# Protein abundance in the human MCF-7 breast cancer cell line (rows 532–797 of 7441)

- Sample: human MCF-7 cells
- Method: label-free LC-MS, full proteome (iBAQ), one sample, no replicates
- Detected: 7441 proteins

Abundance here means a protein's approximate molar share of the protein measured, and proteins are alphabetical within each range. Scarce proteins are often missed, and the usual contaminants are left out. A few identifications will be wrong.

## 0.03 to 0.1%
gene	protein_id	name
ADA	P00813	Adenosine deaminase
AKR7A2	O43488	Aflatoxin B1 aldehyde reductase member 2
ALYREF	Q86V81	THO complex subunit 4
ANXA11	P50995	Annexin A11
ANXA7	P20073	Annexin A7
AP2B1	P63010	AP-2 complex subunit beta
API5	Q9BZZ5	Apoptosis inhibitor 5
APMAP	Q9HDC9	Adipocyte plasma membrane-associated protein
CANX	P27824	Calnexin
CAPZA1	P52907	F-actin-capping protein subunit alpha-1
CD47	Q08722	Leukocyte surface antigen CD47
CFDP1	Q9UEE9	Craniofacial development protein 1
CHMP1A	Q9HD42	Charged multivesicular body protein 1a
CHRAC1	Q9NRG0	Chromatin accessibility complex protein 1
CLDN3	O15551	Claudin-3
CLTB	P09497	Clathrin light chain B
COPZ1	P61923	Coatomer subunit zeta-1
CTNNA1	P35221	Catenin alpha-1
DAD1	P61803	Dolichyl-diphosphooligosaccharide--protein glycosyltransferase subunit DAD1
DDB1	Q16531	DNA damage-binding protein 1
DDX1	Q92499	ATP-dependent RNA helicase DDX1
DDX17	Q92841	Probable ATP-dependent RNA helicase DDX17
DDX46	Q7L014	Probable ATP-dependent RNA helicase DDX46
DPYSL2	Q16555	Dihydropyrimidinase-related protein 2
ECI1	P42126	Enoyl-CoA delta isomerase 1, mitochondrial
EIF3C/EIF3CL	Q99613	Eukaryotic translation initiation factor 3 subunit C
EIF5B	O60841	Eukaryotic translation initiation factor 5B
EPRS1	P07814	Bifunctional glutamate/proline--tRNA ligase
FH	P07954	Fumarate hydratase, mitochondrial
FIS1	Q9Y3D6	Mitochondrial fission 1 protein
FLNB	O75369	Filamin-B
G3BP1	Q13283	Ras GTPase-activating protein-binding protein 1
GLOD4	Q9HC38	Glyoxalase domain-containing protein 4
GNB2	P62879	Guanine nucleotide-binding protein G(I)/G(S)/G(T) subunit beta-2
GNG5	P63218	Guanine nucleotide-binding protein G(I)/G(S)/G(O) subunit gamma-5
GSR	P00390	Glutathione reductase, mitochondrial
GSTP1	P09211	Glutathione S-transferase P
H1-3	P16402	Histone H1.3
HSD17B4	P51659	Peroxisomal multifunctional enzyme type 2
HSPB8	Q9UJY1	Heat shock protein beta-8
HSPH1	Q92598	Heat shock protein 105 kDa
IARS1	P41252	Isoleucine--tRNA ligase, cytoplasmic
IQGAP1	P46940	Ras GTPase-activating-like protein IQGAP1
LAMP1	P11279	Lysosome-associated membrane glycoprotein 1
LARS1	Q9P2J5	Leucine--tRNA ligase, cytoplasmic
LSM2	Q9Y333	U6 snRNA-associated Sm-like protein LSm2
LTA4H	P09960	Leukotriene A-4 hydrolase
MATR3	P43243	Matrin-3
MCM6	Q14566	DNA replication licensing factor MCM6
MPDU1	O75352	Mannose-P-dolichol utilization defect 1 protein
MT1G/MT1X/MT2A/…	P13640	Metallothionein-1G
NAP1L4	Q99733	Nucleosome assembly protein 1-like 4
PAFAH1B3	Q15102	Platelet-activating factor acetylhydrolase IB subunit alpha1
PDCD4	Q53EL6	Programmed cell death protein 4
PFKL	P17858	ATP-dependent 6-phosphofructokinase, liver type
PFKM	P08237	ATP-dependent 6-phosphofructokinase, muscle type
PLIN3	O60664	Perilipin-3
PPIF	P30405	Peptidyl-prolyl cis-trans isomerase F, mitochondrial
PRMT1	Q99873	Protein arginine N-methyltransferase 1
PRPF3	O43395	U4/U6 small nuclear ribonucleoprotein Prp3
PSAT1	Q9Y617	Phosphoserine aminotransferase
PSMD11	O00231	26S proteasome non-ATPase regulatory subunit 11
PSMD3	O43242	26S proteasome non-ATPase regulatory subunit 3
PUF60	Q9UHX1	Poly(U)-binding-splicing factor PUF60
PYCR1	P32322	Pyrroline-5-carboxylate reductase 1, mitochondrial
PYM1	Q9BRP8	Partner of Y14 and mago
RAB2A	P61019	Ras-related protein Rab-2A
RAB6A	P20340	Ras-related protein Rab-6A
RAP1B	P61224	Ras-related protein Rap-1b
RBM14	Q96PK6	RNA-binding protein 14
RBX1	P62877	E3 ubiquitin-protein ligase RBX1
RIDA	P52758	2-iminobutanoate/2-iminopropanoate deaminase
RPL10	P27635	Large ribosomal subunit protein uL16
RPL9	P32969	Large ribosomal subunit protein uL6
RPS15	P62841	Small ribosomal subunit protein uS19
RPS5	P46782	Small ribosomal subunit protein uS7
RPS6KB1	P23443	Ribosomal protein S6 kinase beta-1
S100A16	Q96FQ6	Protein S100-A16
SEC22B	O75396	Vesicle-trafficking protein SEC22b
SEPTIN9	Q9UHD8	Septin-9
SNRNP70	P08621	U1 small nuclear ribonucleoprotein 70 kDa
SRI	P30626	Sorcin
TBCB	Q99426	Tubulin-folding cofactor B
TCEA1	P23193	Transcription elongation factor A protein 1
TFG	Q92734	Protein TFG
TIAL1	Q01085	Nucleolysin TIAR
TMX1	Q9H3N1	Thioredoxin-related transmembrane protein 1
TPT1	P13693	Translationally-controlled tumor protein
TSN	Q15631	Translin
UBE2M	P61081	NEDD8-conjugating enzyme Ubc12
UFM1	P61960	Ubiquitin-fold modifier 1
USP14	P54578	Ubiquitin carboxyl-terminal hydrolase 14
VARS1	P26640	Valine--tRNA ligase
WDR1	O75083	WD repeat-containing protein 1
YARS1	P54577	Tyrosine--tRNA ligase, cytoplasmic

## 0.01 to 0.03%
gene	protein_id	name
ABCE1	P61221	ATP-binding cassette sub-family E member 1
ACAT1	P24752	Acetyl-CoA acetyltransferase, mitochondrial
ACTR3	P61158	Actin-related protein 3
ADH5	P11766	Alcohol dehydrogenase class-3
ADIRF	Q15847	Adipogenesis regulatory factor
AIFM1	O95831	Apoptosis-inducing factor 1, mitochondrial
AIMP1	Q12904	Aminoacyl tRNA synthase complex-interacting multifunctional protein 1
ALDH4A1	P30038	Delta-1-pyrroline-5-carboxylate dehydrogenase, mitochondrial
ALDH6A1	Q02252	Methylmalonate-semialdehyde/malonate-semialdehyde dehydrogenase [acylating], mitochondrial
ALDH9A1	P49189	4-trimethylaminobutyraldehyde dehydrogenase
ALDOC	P09972	Fructose-bisphosphate aldolase C
AP1G1	O43747	AP-1 complex subunit gamma-1
APEX1	P27695	DNA repair nuclease/redox regulator APEX1
ARCN1	P48444	Coatomer subunit delta
ARL3	P36405	ADP-ribosylation factor-like protein 3
ARPC1B	O15143	Actin-related protein 2/3 complex subunit 1B
ARPC2	O15144	Actin-related protein 2/3 complex subunit 2
ATP1B3	P54709	Sodium/potassium-transporting ATPase subunit beta-3
ATP5PD	O75947	ATP synthase peripheral stalk subunit d, mitochondrial
ATP6V1E1	P36543	V-type proton ATPase subunit E 1
BAG3	O95817	BAG family molecular chaperone regulator 3
BAG6	P46379	Large proline-rich protein BAG6
BSG	P35613	Basigin
CAPRIN1	Q14444	Caprin-1
CBR3	O75828	Carbonyl reductase [NADPH] 3
CDC42	P60953	Cell division control protein 42 homolog
CHMP1B	Q7LBR1	Charged multivesicular body protein 1b
CHMP4A	Q9BY43	Charged multivesicular body protein 4a
CHMP4B	Q9H444	Charged multivesicular body protein 4b
CIRBP	Q14011	Cold-inducible RNA-binding protein
COPB1	P53618	Coatomer subunit beta
CORO1B	Q9BR76	Coronin-1B
COX5B	P10606	Cytochrome c oxidase subunit 5B, mitochondrial
COX6C	P09669	Cytochrome c oxidase subunit 6C
CPSF7	Q8N684	Cleavage and polyadenylation specificity factor subunit 7
CPT1A	P50416	Carnitine O-palmitoyltransferase 1, liver isoform
CSDE1	O75534	Cold shock domain-containing protein E1
CTBP1	Q13363	C-terminal-binding protein 1
CUTA	O60888	Protein CutA
DARS2	Q6PI48	Aspartate--tRNA ligase, mitochondrial
DAZAP1	Q96EP5	DAZ-associated protein 1
DCTN2	Q13561	Dynactin subunit 2
DCXR	Q7Z4W1	L-xylulose reductase
DDOST	P39656	Dolichyl-diphosphooligosaccharide--protein glycosyltransferase 48 kDa subunit
DDX6	P26196	Probable ATP-dependent RNA helicase DDX6
DHX15	O43143	ATP-dependent RNA helicase DHX15
DNAJA2	O60884	DnaJ homolog subfamily A member 2
DPP3	Q9NY33	Dipeptidyl peptidase 3
DPY30	Q9C005	Protein dpy-30 homolog
DTYMK	P23919	Thymidylate kinase
DUT	P33316	Deoxyuridine 5'-triphosphate nucleotidohydrolase, mitochondrial
DYNC1H1	Q14204	Cytoplasmic dynein 1 heavy chain 1
DYNLRB1/DYNLRB2	Q9NP97	Dynein light chain roadblock-type 1
EFTUD2	Q15029	116 kDa U5 small nuclear ribonucleoprotein component
EIF1	P41567	Eukaryotic translation initiation factor 1
EIF2A	Q9BY44	Eukaryotic translation initiation factor 2A
EIF3E	P60228	Eukaryotic translation initiation factor 3 subunit E
EIF3I	Q13347	Eukaryotic translation initiation factor 3 subunit I
EIF6	P56537	Eukaryotic translation initiation factor 6
ENY2	Q9NPA8	Transcription and mRNA export factor ENY2
ETF1	P62495	Eukaryotic peptide chain release factor subunit 1
FAM136A	Q96C01	Protein FAM136A
GARS1	P41250	Glycine--tRNA ligase
GCA	P28676	Grancalcin
GLUD1	P00367	Glutamate dehydrogenase 1, mitochondrial
GMPS	P49915	GMP synthase [glutamine-hydrolyzing]
GNB1	P62873	Guanine nucleotide-binding protein G(I)/G(S)/G(T) subunit beta-1
GNPNAT1	Q96EK6	Glucosamine 6-phosphate N-acetyltransferase
GPX4	P36969	Phospholipid hydroperoxide glutathione peroxidase GPX4
GSPT1	P15170	Eukaryotic peptide chain release factor GTP-binding subunit ERF3A
H1-10	Q92522	Histone H1.10
HACD3	Q9P035	Very-long-chain (3R)-3-hydroxyacyl-CoA dehydratase 3
HADH	Q16836	Hydroxyacyl-coenzyme A dehydrogenase, mitochondrial
HARS1	P12081	Histidine--tRNA ligase, cytoplasmic
HIBADH	P31937	3-hydroxyisobutyrate dehydrogenase, mitochondrial
HNRNPUL1	Q9BUJ2	Heterogeneous nuclear ribonucleoprotein U-like protein 1
IDH1	O75874	Isocitrate dehydrogenase [NADP] cytoplasmic
JPT2	Q9H910	Jupiter microtubule associated homolog 2
KPNA2	P52292	Importin subunit alpha-1
KRAS	P01116	GTPase KRas
LASP1	Q14847	LIM and SH3 domain protein 1
LCP1	P13796	Plastin-2
LGALS3	P17931	Galectin-3
LLPH	Q9BRT6	Protein LLP homolog
LRRC47	Q8N1G4	Leucine-rich repeat-containing protein 47
LSM12	Q3MHD2	Protein LSM12
LSM4	Q9Y4Z0	U6 snRNA-associated Sm-like protein LSm4
MACROD1	Q9BQ69	ADP-ribose glycohydrolase MACROD1
MARCKSL1	P49006	MARCKS-related protein
MAT2A	P31153	S-adenosylmethionine synthase isoform type-2
MAT2B	Q9NZL9	Methionine adenosyltransferase 2 subunit beta
MCCC2	Q9HCC0	Methylcrotonoyl-CoA carboxylase beta chain, mitochondrial
MCM2	P49736	DNA replication licensing factor MCM2
MGST1	P10620	Microsomal glutathione S-transferase 1
MGST2	Q99735	Microsomal glutathione S-transferase 2
MRPL12	B4DLN1	
NAA50	Q9GZZ1	N-alpha-acetyltransferase 50
NAXE	Q8NCW5	NAD(P)H-hydrate epimerase
NDUFA2	O43678	NADH dehydrogenase [ubiquinone] 1 alpha subcomplex subunit 2
NIPSNAP1	Q9BPW8	Protein NipSnap homolog 1
NUDC	Q9Y266	Nuclear migration protein nudC
PGRMC2	O15173	Membrane-associated progesterone receptor component 2
PHF5A	Q7RTV0	PHD finger-like domain-containing protein 5A
PHPT1	Q9NRX4	14 kDa phosphohistidine phosphatase
PPA2	Q9H2U2	Inorganic pyrophosphatase 2, mitochondrial
PPP1CA	P62136	Serine/threonine-protein phosphatase PP1-alpha catalytic subunit
PPP1R7	Q15435	Protein phosphatase 1 regulatory subunit 7
PPP5C	P53041	Serine/threonine-protein phosphatase 5
PRRC1	Q96M27	Protein PRRC1
PSMB7	Q99436	Proteasome subunit beta type-7
PSMC1	P62191	26S proteasome regulatory subunit 4
PSMD13	Q9UNM6	26S proteasome non-ATPase regulatory subunit 13
PSMD2	Q13200	26S proteasome non-ATPase regulatory subunit 2
PSMD6	Q15008	26S proteasome non-ATPase regulatory subunit 6
PSMD7	P51665	26S proteasome non-ATPase regulatory subunit 7
PSMD8	P48556	26S proteasome non-ATPase regulatory subunit 8
PTRH2	Q9Y3E5	Peptidyl-tRNA hydrolase 2, mitochondrial
PUS7	Q96PZ0	Pseudouridylate synthase 7 homolog
RAB18	Q9NP72	Ras-related protein Rab-18
RAB5A	P20339	Ras-related protein Rab-5A
RALA	P11233	Ras-related protein Ral-A
RBBP7	Q16576	Histone-binding protein RBBP7
RBM39	Q14498	RNA-binding protein 39
RHEB	Q15382	GTP-binding protein Rheb
RPA1	P27694	Replication protein A 70 kDa DNA-binding subunit
RPL22L1	Q6P5R6	Ribosomal protein eL22-like
RPL36A	P83881	Large ribosomal subunit protein eL42
RPN2	P04844	Dolichyl-diphosphooligosaccharide--protein glycosyltransferase subunit 2
RSL1D1	O76021	Ribosomal L1 domain-containing protein 1
SAE1	Q9UBE0	SUMO-activating enzyme subunit 1
SCP2	P22307	Sterol carrier protein 2
SDHA	P31040	Succinate dehydrogenase [ubiquinone] flavoprotein subunit, mitochondrial
SEC61A1	P61619	Protein transport protein Sec61 subunit alpha isoform 1
SELENBP1	Q13228	Methanethiol oxidase
SELENOH	Q8IZQ5	Selenoprotein H
SEPTIN2	Q15019	Septin-2
SERPINB6	P35237	Serpin B6
SF1	Q15637	Splicing factor 1
SF3A1	Q15459	Splicing factor 3A subunit 1
SF3A2	Q15428	Splicing factor 3A subunit 2
SF3A3	Q12874	Splicing factor 3A subunit 3
SF3B1	O75533	Splicing factor 3B subunit 1
SF3B2	Q13435	Splicing factor 3B subunit 2
SF3B3	Q15393	Splicing factor 3B subunit 3
SFXN1	Q9H9B4	Sideroflexin-1
SNRPF	P62306	Small nuclear ribonucleoprotein F
SNX2	O60749	Sorting nexin-2
SNX3	O60493	Sorting nexin-3
SPCS2	Q15005	Signal peptidase complex subunit 2
SRM	P19623	Spermidine synthase
SRP19	P09132	Signal recognition particle 19 kDa protein
SRP72	O76094	Signal recognition particle subunit SRP72
SRP9	P49458	Signal recognition particle 9 kDa protein
SSRP1	Q08945	FACT complex subunit SSRP1
STARD10	Q9Y365	START domain-containing protein 10
STRAP	Q9Y3F4	Serine-threonine kinase receptor-associated protein
SUCLG1	P53597	Succinate--CoA ligase [ADP/GDP-forming] subunit alpha, mitochondrial
SUMO1	P63165	Small ubiquitin-related modifier 1
SYNCRIP	O60506	Heterogeneous nuclear ribonucleoprotein Q
TARS1	P26639	Threonine--tRNA ligase 1, cytoplasmic
TLN1	Q9Y490	Talin-1
TPD52L1	Q16890	Tumor protein D53
TPD52L2	O43399	Tumor protein D54
TTC9C	Q8N5M4	Tetratricopeptide repeat protein 9C
TUBB2B	Q9BVA1	Tubulin beta-2B chain
TXNRD1	Q16881	Thioredoxin reductase 1, cytoplasmic
U2AF2	P26368	Splicing factor U2AF 65 kDa subunit
UBE2K	P61086	Ubiquitin-conjugating enzyme E2 K
UBL5	Q9BZL1	Ubiquitin-like protein 5
UBQLN1	Q9UMX0	Ubiquilin-1
USP5	P45974	Ubiquitin carboxyl-terminal hydrolase 5